## Saccharomyces cerevisiae BDP1 Transcription factor TFIIIB component B'' [P46678]

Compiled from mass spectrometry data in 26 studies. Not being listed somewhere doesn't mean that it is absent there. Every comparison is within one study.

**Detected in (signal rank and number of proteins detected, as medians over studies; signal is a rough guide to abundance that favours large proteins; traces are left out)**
cultured cells  no. 2200 of 3900 (19 studies, middle half 1900 to 2500)

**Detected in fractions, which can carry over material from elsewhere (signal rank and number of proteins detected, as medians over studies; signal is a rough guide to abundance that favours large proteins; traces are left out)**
cultured cells, chromatin  no. 400 of 4300 (2 studies, 380 to 420)

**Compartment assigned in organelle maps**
nucleus  yeast cells

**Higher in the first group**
whole cells of Saccharomyces cerevisiae strain BY4741; oleate vs glucose as carbon source: 1.7-fold (n=4)

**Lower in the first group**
chromatin fraction of alpha-factor G1-arrested Saccharomyces cerevisiae cells; Zeocin vs untreated, in wild-type cells: 3-fold (n=3)
whole-cell extract of alpha-factor G1-arrested Saccharomyces cerevisiae cells; Zeocin vs untreated, in arp8 deletion cells: 1.6-fold (n=3)

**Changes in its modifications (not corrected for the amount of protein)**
S164 phosphorylation (P46678): Saccharomyces cerevisiae cells grown in synthetic dextrose complete medium; rapamycin for 1 h vs untreated, in npr1 deletion cells: 1.8-fold lower (n=3)
S178 phosphorylation (P46678): Saccharomyces cerevisiae cells grown in SD medium; 8 days of starvation vs exponential growth, both untreated: 4-fold lower (n=3)
S200 phosphorylation (P46678): Saccharomyces cerevisiae cells grown in synthetic dextrose complete medium; rapamycin for 1 h vs untreated, in npr1 deletion cells: 1.8-fold lower (n=3)
S200 phosphorylation (P46678): Saccharomyces cerevisiae wild-type cells grown in synthetic dextrose complete medium; nitrogen starvation vs exponential growth, wild type: 1.6-fold lower (n=6)
S49 phosphorylation (P46678): Saccharomyces cerevisiae BY4741 cells; starvation vs exponential growth: 2.4-fold lower (n=2)
T23 phosphorylation (P46678): Saccharomyces cerevisiae wild-type cells grown in synthetic dextrose complete medium; nitrogen starvation vs exponential growth, wild type: 1.8-fold lower (n=6)
T26 phosphorylation (P46678): Saccharomyces cerevisiae cells grown in SD medium; 8 days of starvation vs exponential growth, both untreated: quantified only in day 8 untreated (n=3)
T33 phosphorylation (P46678): Saccharomyces cerevisiae cells grown in synthetic dextrose complete medium; rapamycin for 1 h vs untreated, in npr1 deletion cells: 1.6-fold higher (n=3)
T33 phosphorylation (P46678): Saccharomyces cerevisiae cells grown in SD medium; 8 days of starvation vs exponential growth, both untreated: quantified only in day 8 untreated (n=3)